== Rattus norvegicus Jag2 – Delta-like protein ==

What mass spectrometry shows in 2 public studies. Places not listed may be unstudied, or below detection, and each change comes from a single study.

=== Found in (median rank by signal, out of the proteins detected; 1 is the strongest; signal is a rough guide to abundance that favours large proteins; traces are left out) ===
  INS-1E cells	#3800 of 10000 (1 study)
  cultured neuronal cells	#4400 of 6300 (1 study)

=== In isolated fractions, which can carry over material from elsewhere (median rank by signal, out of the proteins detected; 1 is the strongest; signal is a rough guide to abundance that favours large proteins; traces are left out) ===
  INS-1E cells, nucleus	#2100 of 9300 (1 study)

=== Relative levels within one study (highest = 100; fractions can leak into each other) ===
  fractions of INS-1E cells: nucleus 100, membranes 50, whole 36, cytoplasm 7

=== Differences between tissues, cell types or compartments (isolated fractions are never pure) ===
  cytoplasm vs total lysate — Rattus norvegicus INS-1E cells — 6.8x lower (n=3)
  nucleus vs total lysate — Rattus norvegicus INS-1E cells — 2.6x higher (n=3)